Trypanosoma brucei TbCul-F-3xHA anti-HA affinity capture versus untagged procyclic cells

TbCul-F is one of the lineage-specific cullins of Trypanosoma brucei; cullins are scaffolds of cullin-RING E3 ubiquitin ligases. The protein was tagged at its own gene locus with three HA epitopes in procyclic cells. Complexes were captured with anti-HA beads from cryomilled cell powder and compared with the same capture from untagged parental cells.

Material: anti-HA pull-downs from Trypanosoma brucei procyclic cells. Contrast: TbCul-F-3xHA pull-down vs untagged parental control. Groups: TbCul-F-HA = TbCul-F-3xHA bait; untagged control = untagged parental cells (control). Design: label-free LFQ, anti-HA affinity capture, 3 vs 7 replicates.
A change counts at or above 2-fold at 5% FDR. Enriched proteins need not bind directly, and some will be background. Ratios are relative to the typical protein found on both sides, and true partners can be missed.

Of 1154 proteins compared, 1 was enriched.

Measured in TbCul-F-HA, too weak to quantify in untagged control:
- Tb10.v4.0249, Cullin neddylation domain-containing protein [3/3 replicates]

The cullin bait itself, annotated as a cullin neddylation domain-containing protein, stands out against the untagged control. No RING partner or client adaptor was among the enriched proteins. The tagged protein is of low abundance in these cells, which may limit recovery of associated proteins.